# Spliceosome associated factor 1, recruiter of U4/U6.U5 tri-snRNP (SART1) in Chlorocebus sabaeus [A0A0D9R6V3]

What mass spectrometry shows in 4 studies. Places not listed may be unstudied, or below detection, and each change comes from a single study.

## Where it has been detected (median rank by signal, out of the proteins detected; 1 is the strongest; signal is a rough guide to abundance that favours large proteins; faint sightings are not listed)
  Vero E6 cells — no. 1100 of 5100 (2 studies, 860 to 1400)
  Vero E6 cells (Chlorocebus sabaeus with Severe acute respiratory syndrome coronavirus 2) — no. 1100 of 4400 (3 studies, 230 to 1500)
  COS-7 cells — no. 2300 of 7900 (1 study)